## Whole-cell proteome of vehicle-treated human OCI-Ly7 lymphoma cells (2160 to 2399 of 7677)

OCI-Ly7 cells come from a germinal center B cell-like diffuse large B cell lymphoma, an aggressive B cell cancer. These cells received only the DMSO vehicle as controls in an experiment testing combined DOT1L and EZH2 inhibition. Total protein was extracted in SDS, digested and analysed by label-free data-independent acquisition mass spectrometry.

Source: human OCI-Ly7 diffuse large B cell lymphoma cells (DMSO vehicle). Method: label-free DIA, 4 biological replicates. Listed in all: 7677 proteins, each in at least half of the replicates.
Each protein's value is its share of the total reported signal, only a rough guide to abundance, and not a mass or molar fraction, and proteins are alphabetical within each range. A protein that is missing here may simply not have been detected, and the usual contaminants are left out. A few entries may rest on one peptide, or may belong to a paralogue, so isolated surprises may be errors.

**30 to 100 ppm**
ATP-binding cassette sub-family D member 3 (ABCD3); 3-ketoacyl-CoA thiolase, peroxisomal (ACAA1); Acetyl-CoA carboxylase 1 (ACACA); Adrenocortical dysplasia protein homolog (ACD); Cytoplasmic aconitate hydratase (ACO1); Disintegrin and metalloproteinase domain-containing protein 10 (ADAM10); Activity-dependent neuroprotector homeobox protein (ADNP); Mitochondrial inner membrane m-AAA protease component AFG3L2 (AFG3L2); Aftiphilin (AFTPH); Glycogen debranching enzyme (AGL); A-kinase anchor protein 17A (AKAP17A); Annexin A2 (ANXA2/ANXA2P2); Methylthioribulose-1-phosphate dehydratase (APIP); Amyloid beta precursor like protein 2 (APLP2); Adipocyte plasma membrane-associated protein (APMAP); ADP-ribosylation factor 6 (ARF6); Rho guanine nucleotide exchange factor 6 (ARHGEF6/ARHGEF7); Armadillo repeat-containing protein 6 (ARMC6); cAMP-regulated phosphoprotein 19 (ARPP19); Ankyrin repeat and SOCS box protein 1 (ASB1); Ubiquitin-like-conjugating enzyme ATG3 (ATG3); Large proline-rich protein BAG6 (BAG6); BRO1 domain-containing protein BROX (BROX).
TATA-binding protein-associated factor 172 (BTAF1); Ester hydrolase C11orf54 (C11orf54); Uncharacterized protein C3orf38 (C3orf38); UPF0489 protein C5orf22 (C5orf22); Caspase activity and apoptosis inhibitor 1 (CAAP1); Calcium-binding protein 39 (CAB39); F-actin-uncapping protein LRRC16A (CARMIL1); Protein CASC3 (CASC3); Caspase-1 (CASP1); Cystathionine beta-synthase (CBS); Coiled-coil domain-containing protein 25 (CCDC25); Mitochondrial potassium channel (CCDC51); Coiled-coil domain-containing protein 86 (CCDC86); Tumor necrosis factor receptor superfamily member 5 (CD40); CD59 glycoprotein (CD59); CDK5 regulatory subunit-associated protein 3 (CDK5RAP3); Cell cycle exit and neuronal differentiation protein 1 (CEND1); Chromatin assembly factor 1 subunit B (CHAF1B); Chromodomain-helicase-DNA-binding protein 9 (CHD9); Serine/threonine-protein kinase Chk1 (CHEK1); Protein Churchill (CHURC1); Protein CIP2A (CIP2A); Cold-inducible RNA-binding protein (CIRBP).
Cytoskeleton-associated protein 4 (CKAP4); Creatine kinase U-type, mitochondrial (CKMT1A); CLIP-associating protein 1 (CLASP1/CLASP2); Lipid scramblase CLPTM1L (CLPTM1L); ATP-dependent clpX-like chaperone, mitochondrial (CLPX); Claspin (CLSPN); Clathrin light chain B (CLTB); COMM domain-containing protein 3 (COMMD3); Heme A synthase COX15 (COX15); Cleavage and polyadenylation specificity factor subunit 1 (CPSF1); Casein kinase I isoform alpha (CSNK1A1); C-terminal-binding protein 1 (CTBP1); Cytochrome b-245 chaperone 1 (CYBC1); Lanosterol 14-alpha demethylase (CYP51A1); CXXC motif containing zinc binding protein (CZIB); Death-associated protein 1 (DAP); Small ribosomal subunit protein mS29 (DAP3); Aspartate--tRNA ligase, mitochondrial (DARS2); m7GpppX diphosphatase (DCPS); Protein DDI1 homolog 2 (DDI2); ATP-dependent RNA helicase DDX51 (DDX51); Derlin-1 (DERL1); Dihydroorotate dehydrogenase (quinone), mitochondrial (DHODH).
DnaJ homolog subfamily C member 2 (DNAJC2); Dynamin-binding protein (DNMBP); Aspartyl aminopeptidase (DNPEP); Transcription factor COE1 (EBF1); Endothelin-converting enzyme 1 (ECE1); Enhancer of mRNA-decapping protein 3 (EDC3); Probable RNA-binding protein EIF1AD (EIF1AD); Translation initiation factor eIF2B subunit delta (EIF2B4); Extended synaptotagmin-1 (ESYT1); Histone-lysine N-methyltransferase EZH2 (EZH2/EZH1); Constitutive coactivator of PPAR-gamma-like protein 1 (FAM120A); Peptidyl-prolyl cis-trans isomerase FKBP8 (FKBP8); Formin-binding protein 1 (FNBP1); Forkhead box protein K1 (FOXK1/FOXK2); pre-rRNA 2'-O-ribose RNA methyltransferase FTSJ3 (FTSJ3); GA-binding protein subunit beta-1 (GABPB1); Gem-associated protein 5 (GEMIN5); ATPase GET3 (GET3); GDP-L-fucose synthase (GFUS); Gamma-glutamylcyclotransferase (GGCT); Gamma-glutamyl hydrolase (GGH); Growth hormone-inducible transmembrane protein (GHITM); GrpE protein homolog 1, mitochondrial (GRPEL1).
Glutathione S-transferase kappa 1 (GSTK1); HBS1-like protein (HBS1L); 5'-deoxynucleotidase HDDC2 (HDDC2); Holliday junction recognition protein (HJURP); Hyaluronan mediated motility receptor (HMMR); Isoleucine--tRNA ligase, mitochondrial (IARS2); Intraflagellar transport protein 27 homolog (IFT27); Inositol monophosphatase 1 (IMPA1); Phosphatidylinositol 3,4,5-trisphosphate 5-phosphatase 1 (INPP5D); Iron-responsive element-binding protein 2 (IREB2); Integrin beta-1 (ITGB1); Isovaleryl-CoA dehydrogenase, mitochondrial (IVD); Kinetochore-associated protein 1 (KNTC1); Kinectin (KTN1); Ribosomal biogenesis protein LAS1L (LAS1L); Tyrosine-protein kinase Lck (LCK); Leucine carboxyl methyltransferase 1 (LCMT1); Large subunit GTPase 1 homolog (LSG1); Cation-dependent mannose-6-phosphate receptor (M6PR); Mitotic spindle assembly checkpoint protein MAD1 (MAD1L1); Melanoma-associated antigen D2 (MAGED2); Dual specificity mitogen-activated protein kinase kinase 4 (MAP2K4); Mitogen-activated protein kinase kinase kinase kinase 1 (MAP4K1).
Methyl-CpG-binding domain protein 2 (MBD2/MBD3); Methyl-CpG-binding domain protein 3 (MBD3); Acyl-coenzyme A thioesterase MBLAC2 (MBLAC2); Myelin basic protein (MBP); Methylcrotonoyl-CoA carboxylase subunit alpha, mitochondrial (MCCC1); Mediator of RNA polymerase II transcription subunit 18 (MED18); Myocyte-specific enhancer factor 2D (MEF2D/MEF2C/MEF2A); Glutathione S-transferase 3, mitochondrial (MGST3); Protein MIX23 (MIX23); DNA mismatch repair protein Mlh1 (MLH1); MMS19 nucleotide excision repair protein homolog (MMS19); Mitochondrial pyruvate carrier 2 (MPC2); U3 small nucleolar ribonucleoprotein protein MPP10 (MPHOSPH10); M-phase phosphoprotein 8 (MPHOSPH8); Large ribosomal subunit protein bL17m (MRPL17); Large ribosomal subunit protein bL19m (MRPL19); Large ribosomal subunit protein bL21m (MRPL21); Large ribosomal subunit protein uL23m (MRPL23); Large ribosomal subunit protein uL24m (MRPL24); Large ribosomal subunit protein uL3m (MRPL3); Large ribosomal subunit protein mL37 (MRPL37); Large ribosomal subunit protein mL43 (MRPL43); Large ribosomal subunit protein mL45 (MRPL45).
Large ribosomal subunit protein mL48 (MRPL48); Small ribosomal subunit protein uS14m (MRPS14); Large ribosomal subunit protein mL66 (MRPS18A); Small ribosomal subunit protein mS26 (MRPS26); Small ribosomal subunit protein uS5m (MRPS5); RNA-binding protein Musashi homolog 2 (MSI2); Poly(A) RNA polymerase, mitochondrial (MTPAP); Myotrophin (MTPN); Methionine synthase (MTR); Myeloid differentiation primary response protein MyD88 (MYD88); Neurochondrin (NCDN); NADH dehydrogenase [ubiquinone] 1 alpha subcomplex subunit 2 (NDUFA2); NADH dehydrogenase [ubiquinone] 1 alpha subcomplex subunit 5 (NDUFA5); NADH dehydrogenase [ubiquinone] 1 alpha subcomplex assembly factor 2 (NDUFAF2); NADH dehydrogenase [ubiquinone] 1 alpha subcomplex assembly factor 3 (NDUFAF3); NADH dehydrogenase [ubiquinone] iron-sulfur protein 5 (NDUFS5); Protein NipSnap homolog 3A (NIPSNAP3A); FMR1-interacting protein NUFIP2 (NUFIP2); Nuclear GTPase SLIP-GC (NUGGC); Nuclear pore complex protein Nup153 (NUP153); Nucleoporin NUP35 (NUP35); Nucleoporin Nup43 (NUP43); Nuclear pore complex protein Nup88 (NUP88).
Opioid growth factor receptor (OGFR); Protein OS-9 (OS9); Proteasomal ATPase-associated factor 1 (PAAF1); Protein polybromo-1 (PBRM1); Pyruvate dehydrogenase phosphatase regulatory subunit, mitochondrial (PDPR); Presequence protease, mitochondrial (PITRM1); Pleckstrin homology domain-containing family F member 2 (PLEKHF2); Pyridoxal phosphate homeostasis protein (PLPBP); Protein PML (PML); DNA polymerase delta subunit 2 (POLD2); DNA polymerase epsilon catalytic subunit A (POLE); DNA-directed RNA polymerases I and III subunit RPAC1 (POLR1C); DNA-directed RNA polymerase I subunit RPA43 (POLR1F); DNA-directed RNA polymerase II subunit RPB11-a (POLR2J/POLR2J2/POLR2J3); Small ribosomal subunit protein mS39 (PTCD3); Phosphatidylserine synthase 1 (PTDSS1); Protein tyrosine phosphatase type IVA 1 (PTP4A1/PTP4A2); Tyrosine-protein phosphatase non-receptor type 23 (PTPN23); Tyrosine-protein phosphatase non-receptor type 9 (PTPN9); Pyrroline-5-carboxylate reductase 3 (PYCR3); Ras-related protein Rab-18 (RAB18); Ras-related protein Rab-21 (RAB21); Ras-related protein Rab-33B (RAB33B).
Rab3 GTPase-activating protein non-catalytic subunit (RAB3GAP2); Ras-related protein Ral-B (RALB); Ras-like protein family member 10B (RASL10B); RNA-binding protein 28 (RBM28); RNA-binding protein 34 (RBM34); RNA-binding protein 42 (RBM42); Transcription factor RelB (RELB); E3 ubiquitin-protein ligase RNF114 (RNF114); RRP15-like protein (RRP15); U3 small nucleolar RNA-interacting protein 2 (RRP9); RNA polymerase-associated protein RTF1 homolog (RTF1); Replication termination factor 2 (RTF2); U4/U6.U5 tri-snRNP-associated protein 1 (SART1); Retinoid-inducible serine carboxypeptidase (SCPEP1); Translocation protein SEC63 homolog (SEC63); Endophilin-A2 (SH3GL1); Superkiller complex protein 3 (SKIC3); Neutral amino acid transporter A (SLC1A4); Electrogenic aspartate/glutamate antiporter SLC25A12, mitochondrial (SLC25A12); Solute carrier family 2, facilitated glucose transporter member 5 (SLC2A5); Equilibrative nucleobase transporter 1 (SLC43A3); Stromal membrane-associated protein 2 (SMAP2); SWI/SNF-related matrix-associated actin-dependent regulator of chromatin subfamily A containing DEAD/H box 1 (SMARCAD1).
Beta-1-syntrophin (SNTB1); Sorting nexin-29 (SNX29/SNX29P2); Transcription factor Sp3 (SP3); Sperm-associated antigen 5 (SPAG5); Serine palmitoyltransferase 1 (SPTLC1); Serine palmitoyltransferase 2 (SPTLC2); Signal transducer and activator of transcription 3 (STAT3); Dolichyl-diphosphooligosaccharide--protein glycosyltransferase subunit STT3B (STT3B); Syntaxin-binding protein 2 (STXBP2); Synaptojanin-2-binding protein (SYNJ2BP); Translational activator of cytochrome c oxidase 1 (TACO1); Antigen peptide transporter 2 (TAP2); Deoxyribonuclease TATDN1 (TATDN1); TBC1 domain family member 5 (TBC1D5); Tyrosyl-DNA phosphodiesterase 2 (TDP2); Tuftelin-interacting protein 11 (TFIP11); THO complex subunit 7 (THOC7); tRNA (guanine(6)-N(2))-methyltransferase THUMP3 (THUMPD3); Cytotoxic granule associated RNA binding protein TIA1 (TIA1); Mitochondrial import inner membrane translocase subunit TIM50 (TIMM50); Calcium load-activated calcium channel (TMCO1); Transmembrane protein 41B (TMEM41B); Transmembrane protein 59 (TMEM59).
Mitochondrial import receptor subunit TOM22 homolog (TOMM22); Cellular tumor antigen p53 (TP53); Trafficking protein particle complex subunit 6A (TRAPPC6A); Transformation/transcription domain-associated protein (TRRAP); Translin-associated protein X (TSNAX); Regulator of nonsense transcripts 2 (UPF2); Ubiquitin carboxyl-terminal hydrolase 9X (USP9X/USP9Y); Vacuolar protein sorting-associated protein 51 homolog (VPS51); Zinc finger CCCH domain-containing protein 4 (ZC3H4); Cytoplasmic 60S subunit biogenesis factor ZNF622 (ZNF622).